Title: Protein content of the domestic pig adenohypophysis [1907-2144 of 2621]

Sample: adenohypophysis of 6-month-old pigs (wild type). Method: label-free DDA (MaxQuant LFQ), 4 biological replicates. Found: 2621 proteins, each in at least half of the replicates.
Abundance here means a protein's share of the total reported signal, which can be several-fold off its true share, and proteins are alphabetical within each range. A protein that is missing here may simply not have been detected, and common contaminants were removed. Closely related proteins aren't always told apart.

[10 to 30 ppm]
• ATP-binding cassette sub-family F member 1 (ABCF1)
• Apolipoprotein A-IV (APOA4)
• Large proline-rich protein BAG6 (BAG6)
• Calcium/calmodulin-dependent protein kinase type II subunit delta (CAMK2D)
• Creatine kinase M-type (CKM)
• Alpha-crystallin B chain (CRYAB)
• Dolichol-phosphate mannosyltransferase subunit 1 (DPM1)
• Glutamine synthetase (GLUL)
• ryanodine receptor 1 (NP_001001534)
• serine/threonine-protein phosphatase PP1-alpha catalytic subunit (NP_001038024)
• serine/arginine-rich splicing factor 11 (NP_001038052)
• GTP-binding protein Di-Ras3 (NP_001038063)
• mannose-P-dolichol utilization defect 1 protein (NP_001038084)
• hematological and neurological expressed 1 protein (NP_001041534)
• alpha-ketoglutarate-dependent dioxygenase FTO (NP_001106162)
• serine/threonine-protein phosphatase 2A 56 kDa regulatory subunit delta isoform (NP_001106922)
• basigin precursor (NP_001116558)
• cysteine desulfurase, mitochondrial (NP_001129982)
• dynein light chain Tctex-type 1 (NP_001138857)
• cadherin-1 precursor (NP_001156532)
• 5-AMP-activated protein kinase catalytic subunit alpha-1 (NP_001161105)
• protein S100-A9 (NP_001171377)
• c-src tyrosine kinase (NP_001177102)
• transmembrane emp24 domain-containing protein 3 precursor (NP_001191292)
• ras-related protein Rab-35 (NP_001230220)
• proteasome inhibitor PI31 subunit (NP_001230269)
• 60S ribosomal protein L13 (NP_001230274)
• guanosine-3,5-bis(diphosphate) 3-pyrophosphohydrolase MESH1 (NP_001230338)
• RNA 3-terminal phosphate cyclase (NP_001230399)
• SPRY domain-containing protein 7 (NP_001230458)
• lysosomal protective protein precursor (NP_001230558)
• maleylacetoacetate isomerase (NP_001230567)
• ras-related protein Rab-8A (NP_001230731)
• serine/threonine-protein phosphatase 2A 56 kDa regulatory subunit epsilon isoform (NP_001230991)
• rho GDP-dissociation inhibitor 2 (NP_001231169)
• proteolipid protein 2 (NP_001231364)
• cilia- and flagella-associated protein 36 (NP_001231704)
• NADH dehydrogenase (NP_001231853)
• uroporphyrinogen decarboxylase (NP_001231869)
• prefoldin subunit 3 (NP_001231909)
• transcription factor BTF3 (NP_001231927)
• DNA topoisomerase 2-beta (NP_001245315)
• glutathione S-transferase theta-1 (NP_001302497)
• growth arrest-specific protein 6 precursor (NP_001302671)
• TATA-binding protein-associated factor 2N (NP_001302693)
• protein LSM14 homolog A (NP_001302727)
• interferon-induced, double-stranded RNA-activated protein kinase (NP_999484)
• Paralemmin-1 (PALM)
• Small ribosomal subunit protein eS26 (RPS26)
• Thialysine N-epsilon-acetyltransferase (SAT2)
• Succinate dehydrogenase [ubiquinone] cytochrome b small subunit, mitochondrial (SDHD)
• Selenoprotein F (SELENOF)
• Osteopontin (SPP1)
• GTP:AMP phosphotransferase AK3, mitochondrial isoform X1 (XP_001924714)
• gamma-glutamyl hydrolase (XP_001926738)
• ganglioside-induced differentiation-associated protein 1 (XP_001927095)
• KIF1-binding protein (XP_001928845)
• cell division cycle 5-like protein (XP_001929632)
• S-methyl-5-thioadenosine phosphorylase (XP_003121927)
• AH receptor-interacting protein isoform X1 (XP_003122504)
• methylthioribulose-1-phosphate dehydratase (XP_003122918)
• vesicle transport protein USE1 (XP_003123539)
• FAS-associated factor 2 isoform X1 (XP_003123708)
• prenylcysteine oxidase-like (XP_003124133)
• protein FAM136A (XP_003125099)
• splicing factor 3B subunit 6 (XP_003125412)
• NADH dehydrogenase (XP_003126763)
• cysteine-rich with EGF-like domain protein 2 (XP_003126831)
• RNA-binding protein Nova-2 (XP_003127279)
• probable D-tyrosyl-tRNA(Tyr) deacylase 2 isoform X2 (XP_003128571)
• DNA-directed RNA polymerase II subunit RPB2 (XP_003129085)
• double-strand break repair protein MRE11 (XP_003129836)
• signal recognition particle receptor subunit alpha isoform X2 (XP_003130105)
• ketosamine-3-kinase (XP_003131177)
• phosphoribosyl pyrophosphate synthase-associated protein 1 isoform X1 (XP_003131222)
• dnaJ homolog subfamily C member 7 (XP_003131457)
• inosine-5-monophosphate dehydrogenase 2 isoform X2 (XP_003132249)
• fetuin-B (XP_003132625)
• PEST proteolytic signal-containing nuclear protein (XP_003132744)
• arginyl-tRNA--protein transferase 1 isoform X9 (XP_003133249)
• dnaJ homolog subfamily B member 2 isoform X6 (XP_003133716)
• nuclear pore complex protein Nup155 (XP_003133941)
• polyadenylate-binding protein-interacting protein 1 isoform X2 (XP_003133969)
• 28S ribosomal protein S36, mitochondrial (XP_003134070)
• coiled-coil domain-containing protein 22 (XP_003135131)
• magnesium transporter protein 1 (XP_003135253)
• mitochondrial import inner membrane translocase subunit Tim8 A (XP_003135287)
• immediate early response 3-interacting protein 1 (XP_003353762)
• mitochondrial import inner membrane translocase subunit Tim13 (XP_003354038)
• charged multivesicular body protein 3 isoform X1 (XP_003354782)
• vitamin K-dependent gamma-carboxylase (XP_003354792)
• mitochondrial pyruvate carrier 2 (XP_003355118)
• DCN1-like protein 1 isoform X1 (XP_003358743)
• NADH dehydrogenase (XP_003361930)
• NADH dehydrogenase (XP_003480823)
• probable cytosolic iron-sulfur protein assembly protein CIAO1 isoform X2 (XP_003481177)
• bolA-like protein 3 isoform X1 (XP_003481228)
• mitochondrial Rho GTPase 1 isoform X6 (XP_003483108)
• mitochondrial carnitine/acylcarnitine carrier protein (XP_003483226)
• protein transport protein Sec24A isoform X3 (XP_005655060)
• transcription elongation factor SPT5 (XP_005655879)
• AP-1 complex subunit mu-1 isoform X1 (XP_005661254)
• cytochrome b-c1 complex subunit 8 (XP_005661707)
• protein Red (XP_005661801)
• double-strand-break repair protein rad21 homolog (XP_005662946)
• inactive hydroxysteroid dehydrogenase-like protein 1 isoform X1 (XP_005664375)
• protein YIF1B isoform X1 (XP_005664593)
• tapasin (XP_005665941)
• endonuclease domain-containing 1 protein (XP_005667307)
• cullin-5 isoform X3 (XP_005667356)
• 6-pyruvoyl tetrahydrobiopterin synthase isoform X2 (XP_005667396)
• nuclear ubiquitous casein and cyclin-dependent kinase substrate 1 isoform X1 (XP_005667590)
• STE20-like serine/threonine-protein kinase isoform X2 (XP_005671492)
• NADH dehydrogenase (XP_005672502)
• mitochondrial antiviral-signaling protein isoform X1 (XP_005672820)
• dnaJ homolog subfamily B member 9 (XP_005673302)
• CD166 antigen isoform X2 (XP_013837936)
• transcriptional activator protein Pur-beta (XP_013841261)
• UPF0160 protein MYG1, mitochondrial (XP_013841780)
• exostosin-like 2 isoform X1 (XP_013843622)
• receptor-type tyrosine-protein phosphatase kappa isoform X1 (XP_013843811)
• CDGSH iron-sulfur domain-containing protein 2 (XP_013844843)
• COMM domain-containing protein 9 (XP_013845612)
• trafficking protein particle complex subunit 6B (XP_013848820)
• glucosamine 6-phosphate N-acetyltransferase isoform X1 (XP_013848845)
• endoplasmic reticulum aminopeptidase 2 isoform X1 (XP_013850452)
• nicastrin isoform X2 (XP_013852326)
• lysophospholipid acyltransferase 7 isoform X2 (XP_013854212)
• sphingomyelin phosphodiesterase (XP_020918006)
• lysosomal Pro-X carboxypeptidase (XP_020918233)
• centromere/kinetochore protein zw10 homolog (XP_020918499)
• sortilin-related receptor isoform X4 (XP_020918673)
• tetraspanin-13 (XP_020919067)
• dynamin-3 isoform X13 (XP_020919306)
• laminin subunit gamma-2 (XP_020919462)
• WD repeat-containing protein 37 isoform X8 (XP_020919697)
• probable global transcription activator SNF2L2 isoform X2 (XP_020920023)
• signal transducing adapter molecule 1 (XP_020920472)
• neurobeachin isoform X13 (XP_020920863)
• conserved oligomeric Golgi complex subunit 6 isoform X1 (XP_020920926)
• ras-related C3 botulinum toxin substrate 3 isoform X1 (XP_020922061)
• collagen alpha-1(XV) chain (XP_020922253)
• ATP-dependent RNA helicase DDX42 (XP_020922429)
• alanyl-tRNA editing protein Aarsd1 (XP_020922627)
• luc7-like protein 3 isoform X6 (XP_020922850)
• ARF GTPase-activating protein GIT1 isoform X2 (XP_020923175)
• glycogen synthase kinase-3 beta isoform X4 (XP_020923846)
• inter-alpha-trypsin inhibitor heavy chain H3 isoform X7 (XP_020923930)
• protein ABHD14A isoform X2 (XP_020924146)
• acetyl-coenzyme A transporter 1 isoform X1 (XP_020924148)
• eukaryotic translation initiation factor 2A isoform X1 (XP_020925259)
• protein O-glucosyltransferase 1 isoform X2 (XP_020925985)
• cell adhesion molecule 2 isoform X5 (XP_020927021)
• guanine nucleotide-binding protein G(z) subunit alpha isoform X1 (XP_020927952)
• small G protein signaling modulator 1 isoform X6 (XP_020927966)
• nuclear pore complex protein Nup133 isoform X2 (XP_020929558)
• sphingosine-1-phosphate lyase 1 isoform X4 (XP_020929584)
• angiotensinogen (XP_020929649)
• cTAGE family member 5 isoform X11 (XP_020929675)
• interferon regulatory factor 2-binding protein 2 isoform X2 (XP_020929947)
• pre-mRNA-processing factor 40 homolog A isoform X10 (XP_020930213)
• inositol polyphosphate 1-phosphatase isoform X1 (XP_020930266)
• polypeptide N-acetylgalactosaminyltransferase 3 (XP_020930708)
• nucleolar protein 58 isoform X1 (XP_020931579)
• glutaminase kidney isoform, mitochondrial isoform X2 (XP_020931710)
• integrin alpha-6 (XP_020931738)
• N-chimaerin isoform X1 (XP_020931974)
• Golgi phosphoprotein 3 (XP_020932758)
• U2 small nuclear ribonucleoprotein B isoform X1 (XP_020932999)
• uridine-cytidine kinase-like 1 isoform X15 (XP_020933297)
• oxysterol-binding protein-related protein 2 isoform X1 (XP_020933873)
• biliverdin reductase A (XP_020934310)
• uridine phosphorylase 1 (XP_020934449)
• PHD finger protein 6 isoform X2 (XP_020935045)
• collagen alpha-6(IV) chain (XP_020935520)
• G-protein coupled receptor-associated sorting protein 2 (XP_020935594)
• transcription elongation factor A protein-like 3 isoform X2 (XP_020935607)
• probable ATP-dependent RNA helicase DDX46 isoform X2 (XP_020935608)
• mitochondrial-processing peptidase subunit alpha (XP_020936813)
• serine/threonine-protein phosphatase 6 regulatory subunit 3 isoform X14 (XP_020938368)
• spectrin beta chain, non-erythrocytic 2 isoform X2 (XP_020938432)
• calcium homeostasis endoplasmic reticulum protein isoform X2 (XP_020939241)
• transportin-2 isoform X4 (XP_020939388)
• UBX domain-containing protein 6 isoform X4 (XP_020939721)
• nesprin-1 (XP_020940069)
• nuclear receptor-binding protein isoform X1 (XP_020941381)
• ribokinase isoform X2 (XP_020941461)
• SUN domain-containing protein 1 (XP_020941598)
• mitochondrial fission 1 protein (XP_020941922)
• argininosuccinate lyase (XP_020942019)
• conserved oligomeric Golgi complex subunit 7 isoform X1 (XP_020942131)
• nodal modulator 1 (XP_020942217)
• septin-10 isoform X1 (XP_020942748)
• eukaryotic translation initiation factor 5B isoform X2 (XP_020942852)
• calcineurin subunit B type 1 (XP_020943085)
• echinoderm microtubule-associated protein-like 4 isoform X4 (XP_020943240)
• protein kinase C epsilon type isoform X2 (XP_020943955)
• nudC domain-containing protein 1 isoform X1 (XP_020944672)
• ubiquitin carboxyl-terminal hydrolase MINDY-1 isoform X3 (XP_020945550)
• methylosome protein 50 isoform X2 (XP_020945699)
• sodium-dependent neutral amino acid transporter SLC6A17 (XP_020945710)
• cadherin EGF LAG seven-pass G-type receptor 2 (XP_020945744)
• putative helicase MOV-10 isoform X2 (XP_020946400)
• translocation protein SEC63 homolog isoform X2 (XP_020946438)
• DBIRD complex subunit ZNF326 (XP_020946490)
• PHD finger-like domain-containing protein 5A isoform X1 (XP_020947115)
• ran GTPase-activating protein 1 (XP_020947120)
• pyridoxal phosphate phosphatase (XP_020947162)
• probable ATP-dependent RNA helicase DDX23 (XP_020947246)
• cation-dependent mannose-6-phosphate receptor (XP_020948039)
• haloacid dehalogenase-like hydrolase domain-containing protein 2 isoform X2 (XP_020948431)
• protein phosphatase 1 regulatory subunit 12A (XP_020948470)
• NAD-dependent protein deacetylase sirtuin-2 isoform X1 (XP_020948844)
• putative tyrosine-protein phosphatase auxilin isoform X4 (XP_020949244)
• sia-alpha-2,3-Gal-beta-1,4-GlcNAc-R:alpha 2,8-sialyltransferase isoform X1 (XP_020949282)
• probable D-lactate dehydrogenase, mitochondrial (XP_020949443)
• pyruvate dehydrogenase phosphatase regulatory subunit, mitochondrial isoform X1 (XP_020949447)
• vasodilator-stimulated phosphoprotein isoform X9 (XP_020950226)
• N-acetyltransferase 14 (XP_020950698)
• dnaJ homolog subfamily C member 11 (XP_020950925)
• protein LZIC (XP_020950968)
• F-box only protein 2 (XP_020950994)
• serine/arginine repetitive matrix protein 1 isoform X1 (XP_020951215)
• chloride intracellular channel protein 4 (XP_020951248)
• protein OSCP1 isoform X2 (XP_020951612)
• small nuclear ribonucleoprotein Sm D1 isoform X2 (XP_020951826)
• dedicator of cytokinesis protein 7 isoform X1 (XP_020952203)
• ERI1 exoribonuclease 3 isoform X17 (XP_020952469)
• charged multivesicular body protein 2a (XP_020953075)
• tyrosine-protein phosphatase non-receptor type 9 isoform X2 (XP_020954686)
• GDP-mannose 4,6 dehydratase isoform X1 (XP_020955407)
• pre-mRNA 3-end-processing factor FIP1 isoform X1 (XP_020956886)
• follistatin-related protein 5 isoform X2 (XP_020956967)
• tripartite motif-containing protein 2 isoform X8 (XP_020957157)
• estradiol 17-beta-dehydrogenase 11 (XP_020957434)
• torsin A interacting protein 2 isoform X3 (XP_020957802)
• cAMP-dependent protein kinase type II-beta regulatory subunit (XP_020958258)
• trans-3-hydroxy-L-proline dehydratase isoform X2 (XP_020958364)